## Metabolites in a Lentilactobacillus kefiri and Lactobacillus kefiranofaciens co-culture grown at 30 °C

Kefir grains are a natural microbial community, and Lentilactobacillus kefiri and Lactobacillus kefiranofaciens are two of their most abundant bacteria. Here the two species were grown together in MRS broth at 30 °C for three days. The cell pellets were extracted with methanol and analysed by GC-MS after chemical derivatization.

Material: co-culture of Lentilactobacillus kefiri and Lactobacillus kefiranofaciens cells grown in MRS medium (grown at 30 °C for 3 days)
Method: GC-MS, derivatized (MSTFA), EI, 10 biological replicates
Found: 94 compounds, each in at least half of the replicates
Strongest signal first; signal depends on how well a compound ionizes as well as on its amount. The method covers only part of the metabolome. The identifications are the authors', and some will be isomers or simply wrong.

1. Glucose
2. Glycine
3. Glutamine
4. Trehalose
5. Alanine
6. Sucrose
7. Glutamic acid
8. Leucine
9. Succinic acid
10. Maltose
11. Arginine
12. Valine
13. Lactic acid
14. Phosphoenolpyruvic acid
15. Isoleucine
16. Putrescine
17. Mannitol
18. Threonine
19. GABA
20. Serine
21. Phenylalanine
22. Ornithine
23. Aspartic acid
24. Deoxyuridine 3'-phosphate
25. Adenine
26. Malic acid
27. Glycerol
28. Uracil
29. Citric acid
30. Tyrosine
31. Glucose 1-phosphate
32. Arabitol
33. 3-Phenyllactic acid
34. myo-Inositol
35. Tyramine
36. Methionine
37. Xylulose or Ribulose
38. Mannose
39. Glucose 6-phosphate
40. Homoserine
41. Proline
42. N-Acetylglucosamine
43. Lysine
44. Thymine
45. Hypoxanthine
46. Ethanolamine
47. Galactose
48. Fructose 6-phosphate
49. Aconitic acid
50. Threitol
51. Glycolic acid
52. Fumaric acid
53. Elaidic acid
54. Fructose
55. Thymidine
56. Nicotinic acid
57. Cellobiose
58. Xylulose 5-phosphate
59. Glyceric acid
60. Cytosine
61. Pyruvic acid
62. Asparagine
63. Guanine
64. Tryptophan
65. Shikimic acid
66. Iditol
67. Citramalic acid
68. Lyxose
69. Threonic acid
70. Ribitol
71. Xylonic acid
72. Pantothenic acid
73. Sorbitol 6-phosphate
74. Lactitol
75. Ribose
76. N-Acetylaspartic acid
77. 3-Hydroxybutyric acid
78. Hydroxyproline
79. N-Acetylglucosamine 6-phosphate
80. 2'-Deoxyuridine
81. beta-Alanine
82. Sucrose 6-phosphate
83. Cysteine
84. Mannoheptulose
85. Ribulose 5-phosphate
86. Adenosine
87. 1,6-Anhydroglucose
88. Gluconic acid
89. Phosphoethanolamine
90. Hypotaurine
91. Glutaric acid | detected in 9 of 10
92. Uridine
93. 3-Hydroxy-3-methylglutaric acid
94. N-Carbamoylaspartic acid

Free amino acids such as glycine, alanine, glutamine, glutamate, leucine and valine give some of the strongest signals, alongside glucose, trehalose and sucrose and the fermentation acids lactic and succinic acid. GC-MS response differs between compounds, so rank does not translate directly into amount. The pellets were rinsed in fresh MRS before freezing, so some sugars may partly come from residual medium, and the signal is a mix of both species.